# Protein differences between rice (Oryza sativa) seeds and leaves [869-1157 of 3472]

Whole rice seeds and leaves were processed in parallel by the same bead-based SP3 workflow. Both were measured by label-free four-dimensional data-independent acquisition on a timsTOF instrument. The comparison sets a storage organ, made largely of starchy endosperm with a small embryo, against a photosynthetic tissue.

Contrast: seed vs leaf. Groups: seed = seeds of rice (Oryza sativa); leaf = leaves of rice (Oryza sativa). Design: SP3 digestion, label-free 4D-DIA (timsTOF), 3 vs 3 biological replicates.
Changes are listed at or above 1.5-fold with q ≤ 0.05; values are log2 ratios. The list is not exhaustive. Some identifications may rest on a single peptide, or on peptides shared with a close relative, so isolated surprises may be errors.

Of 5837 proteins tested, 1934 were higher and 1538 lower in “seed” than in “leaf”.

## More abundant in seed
symbol	protein id	name	log2 ratio	replicates agreeing
OsJ_08966	Q6K7Q5	SMP-LTD domain-containing protein	+2.6	3/3
P0617A09.7-2	B9F2I7	Mitochondrial aldehyde dehydrogenase ALDH2a	+2.6	3/3
LOC_Os11g05560	Q53LU9	signal-recognition-particle GTPase	+2.6	3/3
Os01g0860300	B7F9R7	Ribosomal protein	+2.6	3/3
Os02g0180700	A0A0P0VFL4	Cinnamoyl-CoA reductase	+2.6	3/3
SRP19	P49964	Signal recognition particle 19 kDa protein	+2.6	3/3
Os04g0409900	Q4JF04	Alkaline/neutral invertase	+2.6	3/3
GT6	Q2R2W8	Probable glycosyltransferase 6	+2.6	3/3
Os05g0508500	B9FKI5	Os05g0508500 protein	+2.6	3/3
Os06g0134800	Q0DEU1	Glycine cleavage T protein-like	+2.6	3/3
Os01g0730300	A0A0P0V7R6	Trehalose 6-phosphate phosphatase	+2.6	3/3
OsJ_11367	A0A8J8YM15	amino-acid N-acetyltransferase	+2.6	3/3
Os12g0150100	A3CEZ4	Os12g0150100 protein	+2.6	3/3
Os05g0593200	B9FJ06	Os05g0593200 protein	+2.6	3/3
Os08g0282400	A3BRI5	Alpha-soluble NSF attachment protein	+2.6	3/3
OSJNBb0059G13.6	B9F908	Expressed protein	+2.5	3/3
Os04g0482800	A0A0P0WBM0	Os04g0482800 protein	+2.5	3/3
Os08g0117300	Q69UI1	Small ribosomal subunit protein uS15y	+2.5	3/3
OSJNBb0022F23.5	Q7XR25	OSJNBb0022F23.5 protein	+2.5	2/2
Os12g0116000	A0A0P0Y6A2	Os12g0116000 protein	+2.5	3/3
OsJ_04602	B9EVY8	60S ribosomal protein L7a	+2.5	3/3
Os03g0352800	A3AHY9	Acyl carrier protein	+2.5	3/3
Os05g0155100	A0A0P0WI96	Cytoplasmic ribosomal protein L18	+2.5	3/3
HSP23.2	Q7XUW5	23.2 kDa heat shock protein	+2.5	3/3
Os02g0229000	Q6H541	40S ribosomal protein S24	+2.5	3/3
Os02g0593700	Q0DZX2	Os02g0593700 protein	+2.5	3/3
Os03g0851000	B9F7M2	Nascent polypeptide-associated complex subunit beta	+2.5	3/3
Os05g0274900	B9FNL6	Ribosomal protein L15	+2.5	3/3
Os01g0271200	A0A0P0V111	glutamate--tRNA ligase	+2.5	3/3
FLO7	Q337M4	2-oxoadipate dioxygenase/decarboxylase, chloroplastic/amyloplastic	+2.5	3/3
Os08g0530200	Q6ZIA1	Os08g0530200 protein	+2.5	3/3
LOC_Os11g06750	Q0IUC6	Os11g0168200 protein	+2.5	3/3
OsJ_27954	B9G1U0	Uncharacterized protein	+2.5	3/3
OsJ_12166	B9FAP3	Plasma membrane ATPase	+2.5	3/3
OsJ_12539	B9FBS2	GOLD domain-containing protein	+2.5	3/3
OsJ_11537	A3AJV0	Ribosomal protein L19	+2.5	3/3
Os09g0533200	Q0J034	Os09g0533200 protein	+2.5	3/3
OsJ_32925	A0A8J8XUE9	2-isopropylmalate synthase	+2.5	3/3
Os08g0524000	A3BV00	Signal recognition particle receptor subunit beta	+2.5	3/3
OsJ_08918	B9F4J6	Uncharacterized protein	+2.5	3/3
Os06g0254700	A0A0P0WVC1	Calcium binding protein	+2.4	3/3
Os03g0743400/Os03g0162200/Os10g0418000	Q84MP7	Probable histone H2A variant 3	+2.4	3/3
OsJ_07472	B9F104	ACT domain-containing protein	+2.4	3/3
Os02g0235600	A0A0P0VGV0	Os02g0235600 protein	+2.4	3/3
Os05g0415700	A0A0P0WMD4	Beta-hexosaminidase	+2.4	3/3
LPA1/Os09g0572200	B9F4I8	P-loop NTPase domain-containing protein LPA1	+2.4	3/3
P0594D10.135	A3BMB1	40S ribosomal protein S6	+2.4	3/3
Os03g0192400	B9F5M4	NADH dehydrogenase [ubiquinone] 1 alpha subcomplex subunit 13	+2.4	3/3
Os02g0131300	A3A2T4	ATP synthase	+2.4	3/3
Os10g0517500	B9G6M2	Gamma-lyase	+2.4	3/3
Os10g0564300	A3C7D8	60S ribosomal protein L27	+2.4	3/3
Os04g0527800	A0A0P0WCU1	OSJNBa0038O10.22 protein	+2.4	3/3
Os05g0389400	A0A0P0WLZ4	Os05g0389400 protein	+2.4	3/3
Os01g0938900	Q7F347	Nascent polypeptide associated complex alpha chain	+2.4	3/3
AGO18	Q69UP6	Protein argonaute 18	+2.4	3/3
Os07g0523300	C7J514	Os07g0523300 protein	+2.4	3/3
B7F4W3	B7F4W3	cDNA clone:001-134-C01, full insert sequence	+2.4	3/3
Os10g0445500	B9G5Z2	HR-like lesion-inducer family protein	+2.4	3/3
Os12g0145100	A0A8J8Y174	Os12g0145100 protein	+2.4	3/3
AGPL1	Q6AVT2	Glucose-1-phosphate adenylyltransferase large subunit 1, chloroplastic/amyloplastic	+2.4	3/3
Os01g0128400	A0A0P0UY27	Os01g0128400 protein	+2.4	3/3
MPK2	Q5J4W4	Mitogen-activated protein kinase 2	+2.4	3/3
P0643F09.19-1	Q6K6A8	Tubulin-specific chaperone A	+2.4	3/3
Os02g0666800	B9F1J3	Os02g0666800 protein	+2.4	3/3
Os06g0214300	A0A0P0WU88	tuliposide A-converting enzyme	+2.4	3/3
OsJ_12187	A3ALM6	Uncharacterized protein	+2.4	3/3
Os09g0497700	A0A0P0XQ31	Os09g0497700 protein	+2.4	3/3
Os02g0130000	A0A0P0VEI3	Os02g0130000 protein	+2.4	3/3
Os07g0205000	A0A0P0X3F5	Os07g0205000 protein	+2.4	3/3
Os01g0821700	A0A0P0V9X2	Non-green plastid inner envelope membrane protein	+2.4	3/3
Os01g0133400	B9EZD0	Os01g0133400 protein	+2.4	3/3
Os03g0157600	C7J0M7	Os03g0157600 protein	+2.4	3/3
Os05g0384600	A0A0P0WLR4	Os05g0384600 protein	+2.4	3/3
Os05g0481600	B9FJW4	NADH dehydrogenase [ubiquinone] 1 alpha subcomplex subunit 1	+2.4	3/3
Os08g0467500	A0A5S6R8P3	HVA22-like protein	+2.4	3/3
OSJNBa0016O02.9	Q7XJW1	indole-3-glycerol-phosphate synthase	+2.4	3/3
OsJ_16441	A3AY48	Uncharacterized protein	+2.4	3/3
Os08g0156800	A0A0P0XBX8	Large ribosomal subunit protein eL34	+2.4	3/3
OJ1077_E05.15-1	A0A8J8YAB3	Fiber protein Fb15	+2.3	3/3
Os02g0185300	A0A0P0VFP1	Cytochrome P450	+2.3	3/3
Os04g0472300	B9FFN8	glycerophosphodiester phosphodiesterase	+2.3	3/3
GF14E	Q6EUP4	14-3-3-like protein GF14-E	+2.3	3/3
Os02g0789600	A0A0P0VQH2	Dem protein	+2.3	3/3
Os04g0481200	A0A0P0WBG8	Os04g0481200 protein	+2.3	3/3
Os05g0297900	B9FNQ6	Signal peptidase complex catalytic subunit SEC11	+2.3	3/3
Os05g0445500	B7F7A3	Os05g0445500 protein	+2.3	3/3
OsJ_14502	B9FES6	Rab-GAP TBC domain-containing protein	+2.3	3/3
Os03g0171900	A3AEL4	Os03g0171900 protein	+2.3	3/3
Os06g0602700	A0A0P0WYD6	Os06g0602700 protein	+2.3	3/3
LOC_Os12g01260	Q2QYX6	Sec61beta family protein, expressed	+2.3	3/3
FTIP7	Q60EW9	FT-interacting protein 7	+2.3	3/3
Os06g0320000	Q5Z9Z3	Thioredoxin-like protein Clot	+2.3	3/3
RINO1	O64437	Inositol-3-phosphate synthase 1	+2.3	3/3
Os10g0390500	A0A8J8XLP0	alanine transaminase	+2.3	3/3
CUTA1	Q109R6	Protein CutA 1, chloroplastic	+2.3	3/3
OsJ_27689	B9G1G0	Fe2OG dioxygenase domain-containing protein	+2.3	3/3
Os07g0103200	Q8LH03	DDRGK domain-containing protein 1	+2.3	3/3
Os01g0348700	A0A0P0V275	60S ribosomal protein L23A	+2.3	3/3
Os09g0548300	A0A0P0XQP1	Protein DETOXIFICATION	+2.3	3/3
OsJ_15215	A0A8J8XIB8	Protein-L-isoaspartate O-methyltransferase	+2.3	3/3
Os10g0529300	Q7G6N3	Glutathione S-transferase	+2.3	3/3
OsJ_33500	B9GA48	Uncharacterized protein	+2.3	3/3
Os04g0129600	Q7XP21	Os04g0129600 protein	+2.3	3/3
OJ1003_F05.23	A0A0P0VGB3	ADP,ATP carrier protein	+2.3	3/3
OsJ_30372	A0A8J8YLC0	Sterol C-14 reductase	+2.3	3/3
Os11g0521500	A0A8J8Y7K8	Acyl carrier protein	+2.3	3/3
Os09g0501850	A0A0P0XP30	peptidylprolyl isomerase	+2.3	3/3
REP2	Q8GS39	Asparaginyl endopeptidase Rep2	+2.3	3/3
Os08g0502400	Q6ZFJ0	Os08g0502400 protein	+2.3	3/3
Os05g0557200	A0A0P0WQN6	Os05g0557200 protein	+2.3	3/3
Os01g0914800	B9EVU7	Leaf senescence protein-like	+2.3	2/2
Os03g0131300	A0A8J8XUU8	Os03g0131300 protein	+2.2	3/3
Os07g0506000	A3BK49	Os07g0506000 protein	+2.2	3/3
Os08g0117200	Q69UI2	Small ribosomal subunit protein uS15z	+2.2	3/3
Os05g0455600	A0A5S6RBZ4	PRA1 family protein	+2.2	3/3
Os03g0706900	Q0DP95	RING-HC protein 1	+2.2	3/3
OsJ_16589	B9FD94	Lunapark domain-containing protein	+2.2	3/3
Os01g0102700	A0A0P0UWU0	Os01g0102700 protein	+2.2	3/3
Os12g0530000	Q2QPG9	Probable histone H2AXb	+2.2	3/3
AGPL3	Q688T8	Glucose-1-phosphate adenylyltransferase large subunit 3, chloroplastic/amyloplastic	+2.2	3/3
Os04g0601400	Q7FAS9	OSJNBa0041A02.4 protein	+2.2	3/3
Os03g0209400	A0A8J8YNB4	Os03g0209400 protein	+2.2	3/3
BIP103	Q762B4	Proton pump-interactor BIP103	+2.2	3/3
Os02g0788500	B9F3N2	Os02g0788500 protein	+2.2	3/3
Os01g0502700	Q94E96	Probable histone H2A.5	+2.2	3/3
Os08g0127600	A0A0P0XBL6	Os08g0127600 protein	+2.2	3/3
Os01g0106200	B9EYT0	Protein RER1	+2.2	3/3
GF14D	Q2R2W2	14-3-3-like protein GF14-D	+2.2	3/3
OsJ_23660	A3BI48	Uncharacterized protein	+2.2	3/3
Os05g0562300	B9FI44	'putative heat shock protein, hsp40	+2.2	3/3
Os04g0679100	Q7XKE9	Clathrin light chain 1	+2.2	3/3
Os03g0646400	A0A8J8Y2X3	Os03g0646400 protein	+2.2	3/3
HSP16.0	Q652V8	16.0 kDa heat shock protein, peroxisomal	+2.2	3/3
OsJ_06080	B9F4S9	Cupin type-1 domain-containing protein	+2.2	3/3

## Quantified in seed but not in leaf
symbol	accession	protein name	replicates detected
OsJ_32222	B9G6P9	glutathione transferase	3/3
Os09g0495200	A0A0P0XPB4	Os09g0495200 protein	3/3
Os10g0191900	A3C386	Os10g0191900 protein	3/3
EXPB14	Q6H677	Putative expansin-B14	3/3
OsJ_16656	B9FDC4	Choline transporter-like protein	3/3
OsJ_35033	B9GBK5	HIT domain-containing protein	3/3
OJ991214_12.13	A3ATR1	OJ991214_12.13 protein	3/3
ADIPOR1	B7F9G7	Heptahelical transmembrane protein ADIPOR1	3/3
Os02g0824500	Q0DW98	DNA-binding protein	3/3
SDH3-1	Q6ZH92	Succinate dehydrogenase subunit 3-1, mitochondrial	3/3
Os08g0359600	Q6YYA7	Small ribosomal subunit protein uS17c	3/3
Os02g0592400	A3A8J9	Hypoxia-responsive family protein-like	3/3
OsJ_24204	B9FX60	GRIP domain-containing protein	3/3
OJ1579_G03.1	Q65X81	Cytochrome P450	3/3
Ub-CEP52-1/Ub-CEP52-2	P0CH34	Ubiquitin-ribosomal protein eL40z fusion protein	3/3
Os03g0265900	Q0DT71	Os03g0265900 protein	3/3
OsJ_29468	B9G3R5	Uncharacterized protein	3/3
Os06g0114700	Q0DF53	Os06g0114700 protein	3/3
Os01g0166700	A0A0P0UZ41	Os01g0166700 protein	3/3
LOC_Os03g17490	Q10N42	Expressed protein	3/3
LOC_Os11g09040	A3CC21	Expressed protein	3/3

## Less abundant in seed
symbol	accession	protein name	log2 ratio	replicates agreeing
Os02g0600400	B9F0X3	Glucose-6-phosphate 1-dehydrogenase	-2.2	3/3
Os06g0662000	B9FQC6	V-type proton ATPase catalytic subunit A	-2.2	3/3
OsJ_18245	B9FHG6	UDP-glucuronate decarboxylase	-2.2	3/3
Os10g0140200	A0A8J8XJ79	Alpha-mannosidase	-2.2	3/3
OsJ_34867	B9G8W3	Glucan endo-1,3-beta-glucosidase (Ec 3.2.1.39) ((1-3)-beta-glucan endohydrolase) ((1-3)-beta-glucanase) (Beta-1,3-endoglucanase)	-2.2	3/3
Os02g0244700	A0A0P0VH10	phosphoenolpyruvate carboxylase	-2.2	3/3
PSBS1	Q943K1	Photosystem II 22 kDa protein 1, chloroplastic	-2.2	3/3
Os11g0216000	A0A8J8XAK3	Pyruvate kinase	-2.2	3/3
Os06g0214850	Q69Y17	Os06g0214850 protein	-2.2	3/3
P0429G06.10	Q69X42	Glycine cleavage system P protein	-2.2	3/3
OSJNBa0065F09.12	A3AIQ2	AT hook-containing MAR binding protein	-2.2	3/3
ILL3	Q851L5	IAA-amino acid hydrolase ILR1-like 3	-2.2	3/3
B1370C05.18-1	B9F1N6	Hydroxypyruvate reductase	-2.2	3/3
Os02g0530100	A0A0P0VJT6	Os02g0530100 protein	-2.2	3/3
RAP	P42211	Aspartic proteinase	-2.2	3/3
PSD2	Q5JN42	Phosphatidylserine decarboxylase proenzyme 2	-2.2	2/2
Os07g0633100	B9FUE8	Os07g0633100 protein	-2.2	3/3
Os01g0327100	Q0JN57	Peroxidase	-2.2	3/3
Os01g0654500	A0A8J8XY43	Isocitrate dehydrogenase	-2.2	3/3
CYP75B4	Q8LM92	Flavonoid 3'-monooxygenase CYP75B4	-2.2	2/2
OsJ_01305	B9EV82	magnesium-protoporphyrin IX monomethyl ester (oxidative) cyclase	-2.1	2/2
OsJ_29351	A3BYT1	AB hydrolase-1 domain-containing protein	-2.1	3/3
Os04g0683700	A0A0P0WGG6	4-coumarate--CoA ligase	-2.1	3/3
NSHB2	O04985	Anaerobic nitrite reductase NSHB2	-2.1	3/3
Os05g0188100	A0A8J8XYV4	Os05g0188100 protein	-2.1	3/3
Os04g0485300	A0A0P0WC48	Glucose-6-phosphate 1-dehydrogenase	-2.1	3/3
Os05g0273800	B9FJU6	Os05g0273800 protein	-2.1	3/3
OSJNBa0052F07.24	Q0DMQ1	Histone-like protein	-2.1	3/3
Os01g0763600	A0A8J8XVW3	glycerophosphodiester phosphodiesterase	-2.1	2/2
PYRC	Q0JJD1	Dihydroorotase, mitochondrial	-2.1	3/3
Os09g0509000	A0A0P0XPK4	Os09g0509000 protein	-2.1	3/3
REPA	Q7GDU7	Cysteine endopeptidase RepA	-2.1	2/2
Os01g0778800	A0A0P0V8V7	Os01g0778800 protein	-2.1	3/3
Os03g0738400	Q0DNR3	Serine hydroxymethyltransferase	-2.1	3/3
G6PGH2	Q2R480	6-phosphogluconate dehydrogenase, decarboxylating 2, chloroplastic	-2.1	3/3
Os01g0788700	Q0JIN2	Os01g0788700 protein	-2.1	2/2
Os01g0543100	A0A0P0V3Z3	Peroxidase	-2.1	2/2
Os05g0593100	B9FLX1	V-type proton ATPase subunit C	-2.1	3/3
Os03g0565500	Q9FE64	Elongation factor G, mitochondrial	-2.1	3/3
PURA2	Q851S8	Adenylosuccinate synthetase 2, chloroplastic	-2.1	3/3
BSK3	B9FDE0	Probable serine/threonine-protein kinase BSK3	-2.1	3/3
Os07g0608400	Q6YTY3	PHD finger protein ALFIN-LIKE 9	-2.1	3/3
OsJ_35287	A3CF48	TLDc domain-containing protein	-2.1	3/3
OsJ_21836	B9FTZ2	Short chain dehydrogenase/reductase	-2.1	3/3
Os01g0901500	A0A0P0VBX1	4-coumarate--CoA ligase	-2.1	3/3
GLU	Q69RJ0	Ferredoxin-dependent glutamate synthase, chloroplastic	-2.1	3/3
CHLD	Q6ATS0	Magnesium-chelatase subunit ChlD, chloroplastic	-2.1	2/2
Os04g0306400	A3AS68	ribose-5-phosphate isomerase	-2.1	3/3
Os01g0899000	A0A8J8Y7L5	Os01g0899000 protein	-2.1	2/2
Os06g0308800	A0A0N7KLZ9	LYST-interacting protein LIP5	-2.1	2/2
Os05g0135800	Q6AVZ1	Os05g0135800 protein	-2.1	3/3
ISPH	Q6AVG6	4-hydroxy-3-methylbut-2-enyl diphosphate reductase, chloroplastic	-2.1	2/2
Os05g0125500	Q75IM9	Isovaleryl-CoA dehydrogenase, mitochondrial	-2.1	3/3
LOC_Os03g11220	Q10Q42	Expressed protein	-2.1	2/2
LOC_Os10g06130	A0A5S6RBS1	RNA recognition motif family protein, expressed	-2.1	3/3
LOC_Os03g53360	Q10D12	Transferase family protein, expressed	-2.1	3/3
OsJ_28540	A0A8J8XIX4	Exosome complex component RRP41 homolog	-2.1	2/2
ACC1	Q8S6N5	Acetyl-CoA carboxylase 1	-2.1	3/3
D14L	Q10J20	Probable esterase D14L	-2.1	3/3
OsJ_00575	A0A8J8XNC0	Phospholipase/carboxylesterase/thioesterase domain-containing protein	-2.1	3/3
Os01g0367100	A0A0P0V2V2	Os01g0367100 protein	-2.1	3/3
Os02g0525900	Q6H798	Acetyl-coenzyme A synthetase	-2.1	3/3
OsJ_31274	B9G5E7	Glycoside hydrolase family 5 domain-containing protein	-2.0	2/2
HIRL1	Q6L4S3	Hypersensitive-induced response protein-like protein 1	-2.0	3/3
Os10g0113000	Q7G764	Probable NAD(P)H-dependent oxidoreductase 1	-2.0	2/2
FRK2	Q0J8G4	Fructokinase-2	-2.0	3/3
OsJ_22182	B9FQ91	NAD-dependent epimerase/dehydratase domain-containing protein	-2.0	3/3
Os04g0506000	A3AVE0	Glycosyltransferase	-2.0	3/3
OSJNBa0004L19.19	Q5JPZ5	OSJNBa0004L19.19 protein	-2.0	2/2
Os11g0116400	A3C801	Os11g0116400 protein	-2.0	3/3
Os05g0429400	Q0DHZ2	Cellular retinaldehyde-binding/triple function	-2.0	3/3
OSJNBa0027N19.4	B9FHQ0	'putative 6-phosphofructo-2-kinase / fructose-2, 6-bisphosphate 2-phosphatase	-2.0	2/2
OsJ_16410	A0A8J8YSM3	glycerol kinase	-2.0	3/3
CLPD1/CLPD2	Q6H795	Chaperone protein ClpD1, chloroplastic	-2.0	3/3
Os01g0953600	Q941Z0	Probable NADPH:quinone oxidoreductase 1	-2.0	3/3
OPR7	Q6Z965	12-oxophytodienoate reductase 7	-2.0	3/3
Os01g0139200	A0A5S6RDE4	Os01g0139200 protein	-2.0	3/3
Os03g0827700	Q0DM51	DEAD-box ATP-dependent RNA helicase 3, chloroplastic	-2.0	2/2
Os11g0593000	A0A0P0Y3X8	Os11g0593000 protein	-2.0	3/3
DHN1	Q6ESR4	Dehydrin DHN1	-2.0	3/3
4CLL1	Q0DV32	4-coumarate--CoA ligase-like 1	-2.0	3/3
OJ1155_H10.28-1	A0A0P0XRQ1	Os09g0567350 protein	-2.0	3/3
Os04g0107500	A0A0P0W5X8	OSJNBb0085F13.13 protein	-2.0	3/3
CPR2	Q0J705	NADPH--cytochrome P450 reductase 2	-2.0	3/3
Os05g0272800	A0A0P0WK82	Os05g0272800 protein	-2.0	3/3
OsJ_30230	B9G4W2	Protein DETOXIFICATION	-2.0	3/3
PIP2-5	Q8GRI8	Aquaporin PIP2-5	-2.0	3/3
OsJ_21625	B9FTN9	Large ribosomal subunit protein uL1c	-2.0	3/3
OsJ_16689	Q7XPU6	OSJNBa0088H09.10 protein	-2.0	2/2
UAM3	Q6Z4G3	UDP-arabinopyranose mutase 3	-2.0	3/3
OsJ_11111	A0A8J8YN91	Phospho-2-dehydro-3-deoxyheptonate aldolase	-2.0	3/3
Os08g0141300	Q6YZ10	Os08g0141300 protein	-1.9	3/3
Os01g0172800	A2ZPS9	Os01g0172800 protein	-1.9	3/3
Os02g0179300	A0A0P0VFF7	Ubiquitin receptor RAD23	-1.9	2/2
Os07g0694000	A3BNQ7	Phosphoinositide phospholipase C	-1.9	3/3
Os06g0150550	A0A0P0WSZ8	Hydroxycinnamoyl transferase	-1.9	2/2
OsJ_36325	A0A8J8XGG9	MHD domain-containing protein	-1.9	3/3
Os02g0184900	Q0E3B2	Cytochrome P450	-1.9	3/3
P0702B09.41-1	A0A0P0V9G6	Os01g0807900 protein	-1.9	3/3
OsJ_10500	A3AH11	Protein kinase domain-containing protein	-1.9	2/2
Os07g0604500	A0A0N7KNU0	Os07g0604500 protein	-1.9	3/3
Os04g0640700	Q0J9N5	OSJNBb0079B02.3 protein	-1.9	3/3
OsJ_35468	A3CFL9	Uncharacterized protein	-1.9	3/3
NSHB1	O04986	Anaerobic nitrite reductase NSHB1	-1.9	2/2
TUBB6	Q76FS3	Tubulin beta-6 chain	-1.9	3/3
B1215B07.34	A0A8J8XRV2	Adenosine kinase	-1.9	3/3
OsJ_16438	A0A8J8Y8L4	Aspergillus nuclease S1	-1.9	3/3
Os09g0572700	A0A8J8XXP2	Os09g0572700 protein	-1.9	3/3
OsJ_14840	A0A8J8XBI2	Nicotinate phosphoribosyltransferase	-1.9	3/3
Os04g0678200	A3AYN2	OSJNBa0064G10.22 protein	-1.9	2/2
P0548D03.38-1	A0A0N7KLH7	GDP-mannose 4,6-dehydratase	-1.9	3/3
Os09g0533300	Q0J033	Os09g0533300 protein	-1.9	2/2
Os08g0555200	B7FAI5	Transmembrane 9 superfamily member	-1.9	2/2
Os01g0711400	Q0JJW8	Glycine cleavage system P protein	-1.9	3/3
Os03g0804900	A0A0P0W4C4	Glycosyltransferase	-1.9	2/2
SAM2	P93438	S-adenosylmethionine synthase 2	-1.9	3/3
Os01g0606133	A0A0P0V505	Os01g0606133 protein	-1.9	3/3
OJ1581_H09.28-1	A0A0P0VM07	Alcohol dehydrogenase	-1.9	3/3
P0519E12.122	Q7XI53	Ankyrin-kinase	-1.9	2/2
Os07g0187700	A0A0N7KN19	Os07g0187700 protein	-1.9	3/3
Os03g0279400	Q10N79	Arginine biosynthesis bifunctional protein ArgJ, chloroplastic	-1.8	3/3
Os03g0700700	Q53RB0	Probable linoleate 9S-lipoxygenase 4	-1.8	3/3
P0569E11.2-1	A0A0N7KR63	Os09g0535000 protein	-1.8	3/3
Os02g0236800	A0A0P0VGU6	Peroxidase	-1.8	3/3
OsJ_22693	A0A8J8XD15	Zinc finger protein-like	-1.8	3/3
PAP2	Q6K439	Probable plastid-lipid-associated protein 2, chloroplastic	-1.8	3/3
OsJ_07254	B9F0Q5	Glycosyltransferase	-1.8	3/3
Os04g0206700	Q0JES8	Glycosyltransferase	-1.8	3/3
P0453D01.16-1	A3BT01	Os08g0407200 protein	-1.8	3/3
Os05g0388500	B9FPD8	Ribosomal protein	-1.8	3/3
OsJ_20703	A0A8J8YH07	fructokinase	-1.8	3/3
P0024G09.5-1	Q7F492	cDNA clone:J023036E09, full insert sequence	-1.8	2/2
Os04g0670200	P25777	Oryzain beta chain	-1.8	3/3
OsJ_05944	B9F4C9	K Homology domain-containing protein	-1.8	3/3